NRP1 (Nrp1p) in Candida albicans [Q5A791]

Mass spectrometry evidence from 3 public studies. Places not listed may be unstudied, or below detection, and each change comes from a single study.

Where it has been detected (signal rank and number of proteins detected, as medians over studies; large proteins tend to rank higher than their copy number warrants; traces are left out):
  cultured cells  no. 2100 of 3600 (3 studies, 1900 to 2100)

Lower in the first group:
  YNB-NAG vs YNB minimal medium [Candida albicans SC5314 cells]: 2.1× (n=4)
  Spider medium vs YNB minimal medium [Candida albicans SC5314 cells]: 2.1× (n=4)